Title: srp54 – Signal recognition particle subunit SRP54 in Schizosaccharomyces pombe

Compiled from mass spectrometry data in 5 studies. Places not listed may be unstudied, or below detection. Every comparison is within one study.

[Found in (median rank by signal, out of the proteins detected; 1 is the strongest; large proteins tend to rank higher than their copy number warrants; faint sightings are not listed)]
  cultured cells — no. 760 of 2400 (3 studies, 710 to 990)

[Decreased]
  phosphate-free medium for 8 h vs before starvation — Schizosaccharomyces pombe whole-cell lysates — 1.3x
  phosphate-free medium for 12 h vs before starvation — Schizosaccharomyces pombe whole-cell lysates — 1.4x
  phosphate-free medium for 24 h vs before starvation — Schizosaccharomyces pombe whole-cell lysates — 1.6x
  phosphate starvation for 12 h vs phosphate-replete medium — culture medium of Schizosaccharomyces pombe cells grown in defined synthetic medium for 12 h — 1.5x (n=3)